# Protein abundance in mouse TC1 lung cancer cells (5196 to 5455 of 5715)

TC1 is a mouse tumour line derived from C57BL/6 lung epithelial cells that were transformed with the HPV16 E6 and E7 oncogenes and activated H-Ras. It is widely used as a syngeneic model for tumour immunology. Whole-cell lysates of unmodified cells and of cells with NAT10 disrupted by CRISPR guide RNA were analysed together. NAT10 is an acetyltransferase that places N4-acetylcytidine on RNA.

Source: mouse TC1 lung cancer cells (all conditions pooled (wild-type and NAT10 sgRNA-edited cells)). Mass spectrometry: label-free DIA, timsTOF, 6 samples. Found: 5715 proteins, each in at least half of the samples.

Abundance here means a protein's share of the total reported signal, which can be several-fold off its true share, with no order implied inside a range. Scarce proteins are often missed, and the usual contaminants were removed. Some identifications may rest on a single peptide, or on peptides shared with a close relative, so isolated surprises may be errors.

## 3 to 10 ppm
Phospholipid-transporting ATPase ABCA1 (Abca1) [P41233]; Acyl-CoA dehydrogenase family member 11 (Acad11) [Q80XL6]; Acyl-coenzyme A thioesterase 8 (Acot8) [P58137]; Lysosomal acid phosphatase (Acp2) [P24638]; Probable inactive tRNA-specific adenosine deaminase-like protein 3 (Adat3) [Q6PAT0]; Zinc finger protein AEBP2 (Aebp2) [Q9Z248]; Agrin (Agrn) [A2ASQ1]; Ferroptosis suppressor protein 1 (Aifm2) [Q8BUE4]; A-kinase anchor protein 10, mitochondrial (Akap10) [O88845]; A kinase (PRKA) anchor protein 11 (Akap11) [E9Q777]; A-kinase anchor protein 13 (Akap13) [E9Q394]; A-kinase anchor protein 8-like (Akap8l) [Q9R0L7]; Aldo-keto reductase family 1 member C18 (Akr1c18) [Q8K023]; Ankyrin repeat domain-containing protein 11 (Ankrd11) [E9Q4F7]; Ankyrin repeat domain-containing protein 49 (Ankrd49) [Q8VE42]; AP-5 complex subunit zeta-1 (Ap5z1) [Q3U829].
Arf-GAP with Rho-GAP domain, ANK repeat and PH domain-containing protein 3 (Arap3) [Q8R5G7]; Rho guanine nucleotide exchange factor 25 (Arhgef25) [Q9CWR0]; AT-rich interactive domain-containing protein 4A (Arid4a) [F8VPQ2]; Histone chaperone ASF1B (Asf1b) [Q9DAP7]; Alpha-tubulin N-acetyltransferase 1 (Atat1) [Q8K341]; Calcium-transporting ATPase type 2C member 1 (Atp2c1) [Q80XR2]; Ataxin-3 (Atxn3) [Q9CVD2]; Late secretory pathway protein AVL9 homolog (Avl9) [Q80U56]; Protein BANP (Banp) [Q8VBU8]; B-cell CLL/lymphoma 7 protein family member B (Bcl7b/Bcl7a) [Q921K9]; Biogenesis of lysosome-related organelles complex 1 subunit 1 (Bloc1s1) [O55102]; UHRF1 (ICBP90) binding protein 1 (Bltp3a) [B2KF50]; Bromodomain-containing protein 7 (Brd7) [O88665]; BTB/POZ domain-containing protein 1 (Btbd1) [P58544]; Complement C4-B (C4b) [P01029]; Guanine nucleotide exchange factor C9orf72 homolog (C9orf72) [Q6DFW0].
Voltage-dependent calcium channel subunit alpha-2/delta-1 (Cacna2d1) [O08532]; Splicing factor Cactin (Cactin) [Q9CS00]; Soluble calcium-activated nucleotidase 1 (Cant1) [Q8VCF1]; Caspase recruitment domain-containing protein 19 (Card19) [Q9D1I2]; Coiled-coil domain-containing protein 92 (Ccdc92) [Q8VDN4]; Cyclin-Y (Ccny) [Q8BGU5]; Cyclin-Y-like protein 1 (Ccnyl1) [D3YUJ3]; Cell division cycle protein 20 homolog (Cdc20) [Q9JJ66]; Cyclin-dependent kinase 2-associated protein 1 (Cdk2ap1) [O35207]; CDK5 regulatory subunit-associated protein 2 (Cdk5rap2) [Q8K389]; Cyclin-dependent kinase 4 inhibitor C (Cdkn2c) [Q60772]; Chondroitin sulfate synthase 1 (Chsy1) [Q6ZQ11]; CTF8, chromosome transmission fidelity factor 8 (Chtf8) [H3BL81]; Creatine kinase B-type (Ckb) [Q04447]; Citramalyl-CoA lyase, mitochondrial (Clybl) [Q8R4N0]; COX assembly mitochondrial protein 2 homolog (Cmc2) [Q8K199].
CCR4-NOT transcription complex subunit 2 (Cnot2) [Q8C5L3]; Coenzyme Q-binding protein COQ10 homolog B, mitochondrial (Coq10b) [Q3THF9]; Cytochrome c oxidase assembly protein COX19 (Cox19) [Q8K0C8]; Serine/threonine-protein phosphatase CPPED1 (Cpped1) [Q8BFS6]; Cysteine sulfinic acid decarboxylase (Csad) [Q9DBE0]; Chondroitin sulfate proteoglycan 4 (Cspg4) [Q8VHY0]; CUE domain-containing protein 2 (Cuedc2) [Q9CXX9]; Pre-mRNA-splicing factor CWC25 homolog (Cwc25) [Q9DBF7]; Transmembrane reductase CYB561D2 (Cyb561d2) [Q9WUE3]; Cytochrome b5 reductase 4 (Cyb5r4) [Q3TDX8]; Diacylglycerol kinase eta (Dgkh) [D3YXJ0]; DnaJ homolog subfamily B member 9 (Dnajb9) [Q9QYI6]; Deoxyribonuclease-2-alpha (Dnase2) [P56542]; Desmoplakin (Dsp) [E9Q557]; Dual specificity protein phosphatase 14 (Dusp14) [Q9JLY7]; Dual specificity protein phosphatase 19 (Dusp19) [Q8K4T5].
Decapping and exoribonuclease protein (Dxo) [O70348]; Dymeclin (Dym) [Q8CHY3]; Tumor necrosis factor receptor superfamily member 27 (Eda2r) [Q8BX35]; Splicing factor ESS-2 homolog (Ess2) [O70279]; Protein FAM234B (Fam234b) [Q8BYI8]; Protein FAM3A (Fam3a) [Q9D8T0]; Protein FAM76B (Fam76b) [Q80XP8]; Protein FAM83H (Fam83h) [Q148V8]; Fanconi anemia group A protein homolog (Fanca) [Q9JL70]; FERM, ARHGEF and pleckstrin domain-containing protein 2 (Farp2) [Q91VS8]; Fibulin-1 (Fbln1) [Q08879]; F-box/LRR-repeat protein 12 (Fbxl12) [Q9EPX5]; FYVE, RhoGEF and PH domain-containing protein 1 (Fgd1) [P52734]; Forkhead box protein J3 (Foxj3) [Q8BUR3]; FERM domain-containing protein 6 (Frmd6) [Q8C0V9]; FYVE and coiled-coil domain-containing protein 1 (Fyco1) [Q8VDC1].
Guanylate-binding protein 2 (Gbp2) [Q9Z0E6]; Glutathione hydrolase 7 (Ggt7) [Q99JP7]; Glutaminase liver isoform, mitochondrial (Gls2) [Q571F8]; Guanine nucleotide-binding protein subunit beta-4 (Gnb4) [P29387]; Glucosamine-6-phosphate deaminase 2 (Gnpda2) [Q9CRC9]; G protein-coupled receptor kinase 6 (Grk6) [O70293]; Progranulin (Grn) [P28798]; Putative GTP-binding protein 6 (Gtpbp6) [Q3U6U5]; E3 ubiquitin-protein ligase HACE1 (Hace1) [Q3U0D9]; HAUS augmin-like complex subunit 2 (Haus2) [Q9CQS9]; Histone deacetylase 4 (Hdac4) [Q6NZM9]; E3 ubiquitin-protein ligase HERC2 (Herc2) [Q4U2R1]; Hypoxia-inducible factor 1-alpha inhibitor (Hif1an) [Q8BLR9]; High mobility group nucleosome-binding domain-containing protein 3 (Hmgn3) [Q9DCB1]; HMG box domain containing 4 (Hmgxb4) [Q80Y32]; Homeobox protein Hox-C8 (Hoxc8/Hoxb8) [P09025].
Hydroxysteroid dehydrogenase-like protein 2 (Hsdl2) [Q2TPA8]; Iduronate 2-sulfatase (Ids) [Q08890]; Intraflagellar transport protein 80 homolog (Ift80) [Q8K057]; Interleukin-1 receptor-like 1 (Il1rl1) [P14719]; Interleukin-1 receptor antagonist protein (Il1rn) [P25085]; Integrator complex subunit 15 (Ints15) [Q8BGA7]; Insulin receptor substrate 1 (Irs1) [P35569]; T-cell immunomodulatory protein (Itfg1) [Q99KW9]; Integral membrane protein 2C (Itm2c) [Q91VK4]; Inositol 1,4,5-trisphosphate receptor-interacting protein (Itprip) [Q3TNL8]; Protein Jade-3 (Jade3) [Q6IE82]; Bifunctional peptidase and (3S)-lysyl hydroxylase Jmjd7 (Jmjd7) [P0C872]; Jupiter microtubule associated homolog 1 (Jpt1) [P97825]; Histone acetyltransferase KAT8 (Kat8) [Q9D1P2]; Kelch-like protein 26 (Klhl26) [Q8BGY4]; LETM1 domain-containing protein 1 (Letmd1) [Q924L1].
Octanoyl-[acyl-carrier-protein]:protein N-octanoyltransferase LIPT2, mitochondrial (Lipt2) [Q9D009]; LIX1-like protein (Lix1l) [Q8BQ89]; Lysyl oxidase homolog 3 (Loxl3) [Q9Z175]; Leucine-rich repeat protein 1 (Lrr1) [D3YY91]; Protein LTV1 homolog (Ltv1) [Q6NSQ7]; LysM and putative peptidoglycan-binding domain-containing protein 2 (Lysmd2) [G3X915]; ADP-ribose glycohydrolase MACROD1 (Macrod1) [Q922B1]; Alpha-mannosidase 2C1 (Man2c1) [Q91W89]; Microtubule-associated protein 1A (Map1a) [Q9QYR6]; Mitogen-activated protein kinase kinase kinase 2 (Map3k2) [Q61083]; Target of rapamycin complex 2 subunit MAPKAP1 (Mapkap1) [Q8BKH7]; MYC-associated zinc finger protein (purine-binding transcription factor) (Maz) [A0A0U1RNL9]; MTOR-associated protein MEAK7 (Meak7) [Q8K0P3]; Mitochondrial genome maintenance exonuclease 1 (Mgme1) [Q9CXC3]; Adenylyltransferase and sulfurtransferase MOCS3 (Mocs3) [A2BDX3]; MPN domain-containing protein (Mpnd) [Q3TV65].
MAGUK p55 subfamily member 2 (Mpp2) [Q9WV34]; MORF4 family-associated protein 1 (Mrfap1) [Q9CQL7]; Large ribosomal subunit protein mL40 (Mrpl40) [Q9Z2Q5]; Mdm2-binding protein (Mtbp) [Q8BJS8]; Microtubule cross-linking factor 2 (Mtcl2) [E1U8D0]; NADH-ubiquinone oxidoreductase chain 1 (Mtnd1) [P03888]; Metaxin 3 (Mtx3) [D3YTP3]; Adenine DNA glycosylase (Mutyh) [Q99P21]; Unconventional myosin-XIX (Myo19) [Q5SV80]; N-alpha-acetyltransferase 40 (Naa40) [Q8VE10]; Bifunctional heparan sulfate N-deacetylase/N-sulfotransferase 1 (Ndst1) [Q3UHN9]; Acyl carrier protein, mitochondrial (Ndufab1) [Q9CR21]; Sialidase-1 (Neu1) [O35657]; Nuclear factor related to kappa-B-binding protein (Nfrkb) [Q6PIJ4]; Atrial natriuretic peptide receptor 2 (Npr2) [Q6VVW5]; Histone-lysine N-methyltransferase NSD3 (Nsd3) [Q6P2L6].
Non-structural maintenance of chromosomes element 4 (Nsmce4a) [G3XA30]; Nucleobindin-2 (Nucb2) [P81117]; N-glycosylase/DNA lyase (Ogg1) [O08760]; ORM1-like protein 2 (Ormdl2) [Q9CQZ0]; ORM1-like protein 3 (Ormdl3) [Q9CPZ6]; Proton-activated chloride channel (Pacc1) [Q9D771]; Pantothenate kinase 1 (Pank1) [Q8K4K6]; Platelet-derived growth factor receptor alpha (Pdgfra) [P26618]; PDZ domain-containing protein 11 (Pdzd11) [Q9CZG9]; Phosphatase and actin regulator 4 (Phactr4) [Q501J7]; Polyhomeotic-like protein 2 (Phc2) [Q9QWH1]; Phosphorylase b kinase regulatory subunit alpha, skeletal muscle isoform (Phka1) [P18826]; Pleckstrin homology-like domain family A member 1 (Phlda1) [Q62392]; PH domain leucine-rich repeat-containing protein phosphatase 2 (Phlpp2) [Q8BXA7]; 1-phosphatidylinositol 3-phosphate 5-kinase (Pikfyve) [Q9Z1T6]; PITH domain-containing protein 1 (Pithd1) [Q8BWR2].
Urokinase plasminogen activator surface receptor (Plaur) [P35456]; Phosphomannomutase 1 (Pmm1) [O35621]; Patatin-like phospholipase domain-containing protein 2 (Pnpla2) [Q8BJ56]; DNA polymerase subunit gamma-1 (Polg) [P54099]; Protein phosphatase 1 regulatory subunit 12B (Ppp1r12b) [Q8BG95]; Phostensin (Ppp1r18) [Q8BQ30]; Protein phosphatase PTC7 homolog (Pptc7) [Q6NVE9]; Polyglutamine-binding protein 1 (Pqbp1) [Q91VJ5]; Proline-rich protein 11 (Prr11) [Q8BHE0]; Uncharacterized protein CXorf38 homolog (Q8C5K5); Mitochondrial protein C2orf69 homolog (Q9D9H8); Ras-related protein Rab-27B (Rab27b) [Q99P58]; DNA repair protein RAD51 homolog 2 (Rad51b) [O35719]; RCC1-like G exchanging factor-like protein (Rcc1l) [Q9CYF5]; RAD50-interacting protein 1 (Rint1) [Q8BZ36]; Regulator of MON1-CCZ1 complex (Rmc1) [Q8VC42].
Ribonuclease H1 (Rnaseh1) [O70338]; Rho-related GTP-binding protein Rho6 (Rnd1) [Q8BLR7]; Rho-related GTP-binding protein RhoE (Rnd3) [P61588]; Ring finger protein 113A2 (Rnf113a2) [Q14B01]; E3 ubiquitin-protein ligase RNF114 (Rnf114) [Q9ET26]; E3 ubiquitin-protein ligase RNF123 (Rnf123) [Q5XPI3]; E3 ubiquitin-protein ligase Rnf220 (Rnf220) [Q6PDX6]; E3 ubiquitin-protein ligase RNF25 (Rnf25) [Q9QZR0]; Mitochondrial mRNA pseudouridine synthase Rpusd3 (Rpusd3) [Q14AI6]; GTP-binding protein RAD (Rrad) [O88667]; Sodium channel modifier 1 (Scnm1) [Q8K136]; Secernin-2 (Scrn2) [Q8VCA8]; Succinate dehydrogenase assembly factor 2, mitochondrial (Sdhaf2) [Q8C6I2]; Plasminogen activator inhibitor 2, macrophage (Serpinb2) [P12388]; Sestrin-2 (Sesn2) [P58043]; Shugoshin 1 (Sgo1) [Q9CXH7].
SH3 and PX domain-containing protein 2A (Sh3pxd2a) [O89032]; Sialate O-acetylesterase (Siae) [P70665]; Signal-induced proliferation-associated 1-like protein 3 (Sipa1l3) [G3X9J0]; Mitochondrial adenyl nucleotide antiporter SLC25A25 (Slc25a25) [A2ASZ8]; Proton-coupled zinc antiporter SLC30A9, mitochondrial (Slc30a9) [Q5IRJ6]; High affinity copper uptake protein 1 (Slc31a1) [Q8K211]; Acetyl-coenzyme A transporter 1 (Slc33a1) [Q99J27]; Choline transporter-like protein 1 (Slc44a1) [Q6X893]; Solute carrier family 66 member 3 (Slc66a3) [Q8C6U2]; Sorting nexin-33 (Snx33) [Q4VAA7]; Spastin (Spast) [Q9QYY8]; Msx2-interacting protein (Spen) [Q62504]; Spatacsin (Spg11) [Q3UHA3]; Sphingosine kinase 2 (Sphk2) [Q9JIA7]; DNA repair-scaffolding protein (Spidr) [Q8BGX7]; StAR-related lipid transfer protein 4 (Stard4) [Q99JV5].
Formylglycine-generating enzyme (Sumf1) [Q8R0F3]; Protein TASOR 2 (Tasor2) [Q5DTT3]; TBC1 domain family member 24 (Tbc1d24) [Q3UUG6]; Transforming growth factor beta regulator 1 (Tbrg1) [Q3UB74]; CST complex subunit TEN1 (Ten1) [Q9D7K2]; Testis-expressed protein 101 (Tex101) [Q9JMI7]; Acyl-coenzyme A thioesterase THEM4 (Them4) [Q3UUI3]; U6 snRNA (guanine-N(2))-methyltransferase THUMPD2 (Thumpd2) [Q9CZB3]; Treslin (Ticrr) [Q8BQ33]; Transmembrane protein 160 (Tmem160) [Q9D938]; Transmembrane protein 222 (Tmem222) [Q8BVA2]; Transmembrane protein 231 (Tmem231) [Q3U284]; Transmembrane protein 41A (Tmem41a) [Q9D8U2]; Transmembrane protein 41B (Tmem41b) [Q8K1A5]; TNFAIP3-interacting protein 1 (Tnip1) [Q9WUU8]; TNF receptor-associated factor 6 (Traf6) [P70196].
Trafficking protein particle complex subunit 10 (Trappc10) [Q3TLI0]; Tripartite motif-containing protein 26 (Trim26) [Q99PN3]; Thyroid receptor-interacting protein 6 (Trip6) [Q9Z1Y4]; Pseudouridylate synthase TRUB2, mitochondrial (Trub2) [Q91WG3]; tRNA-splicing endonuclease subunit Sen54 (Tsen54) [Q8C2A2]; Thiosulfate sulfurtransferase (Tst) [P52196]; Tetratricopeptide repeat protein 33 (Ttc33) [Q9D6K7]; Tetratricopeptide repeat protein 39C (Ttc39c) [Q8VE09]; Dolichyl-diphosphooligosaccharide--protein glycosyltransferase subunit TUSC3 (Tusc3) [Q8BTV1]; Thioredoxin domain-containing protein 11 (Txndc11) [Q8K2W3]; tRNA wybutosine-synthesizing protein 3 homolog (Tyw3) [Q8BSA9]; Ubiquitin-associated and SH3 domain-containing protein B (Ubash3b) [Q8BGG7]; Ceramide glucosyltransferase (Ugcg) [O88693]; BRCA1-A complex subunit RAP80 (Uimc1) [Q5U5Q9]; Unconventional prefoldin RPB5 interactor (Uri1) [Q3TLD5]; Vezatin (Vezt) [Q3ZK22].
Vesicle transport through interaction with t-SNAREs homolog 1B (Vti1b) [O88384]; Tryptophan--tRNA ligase, mitochondrial (Wars2) [Q9CYK1]; WAS/WASL-interacting protein family member 1 (Wipf1) [Q8K1I7]; WAS/WASL-interacting protein family member 2 (Wipf2) [Q6PEV3]; Protein WWC2 (Wwc2) [Q6NXJ0]; Endoribonuclease YbeY (Ybey) [Q8CAV0]; Protein YIF1A (Yif1a) [Q91XB7]; Protein yippee-like 5 (Ypel5) [P62700]; Zinc finger homeobox protein 3 (Zfhx3) [Q61329]; Zinc finger protein 7 (Zfp7) [Q3TFZ4]; Zinc finger FYVE domain-containing protein 16 (Zfyve16) [Q80U44]; Zinc finger protein 106 (Znf106) [O88466]; Zinc finger protein 143 (Znf143) [O70230]; Zinc finger protein 24 (Znf24) [Q91VN1]; Zinc finger protein 280D (Znf280d) [Q68FE8]; Zinc finger protein 592 (Znf592) [Q8BHZ4].
Zinc finger protein 655 (Znf655) [Q9CZP3]; Zinc finger protein 668 (Znf668) [Q8K2R5]; Zinc finger HIT domain-containing protein 2 (Znhit2) [Q9QY66]; Zinc finger SWIM domain-containing protein 8 (Zswim8) [Q3UHH1].